== Arabidopsis thaliana At2g37540 (NAD(P)-binding Rossmann-fold superfamily protein) ==

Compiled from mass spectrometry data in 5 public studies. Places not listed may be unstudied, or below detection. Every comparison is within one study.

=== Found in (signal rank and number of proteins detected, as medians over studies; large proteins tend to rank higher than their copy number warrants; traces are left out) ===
whole plant	#2000 of 7500 (2 studies, 1200 to 2800)
leaf	#1800 of 4300 (1 study)

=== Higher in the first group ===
pNHP1 line vs wild type — leaves of 28-day-old Arabidopsis thaliana plants — 2.1× (n=3)
pNHP2 line vs wild type — leaves of 28-day-old Arabidopsis thaliana plants — 2× (n=3)

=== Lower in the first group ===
10 mM KNO3 vs 1 mM KNO3, in anac mutant — roots of 11-day-old Arabidopsis thaliana seedlings — 110× (n=3)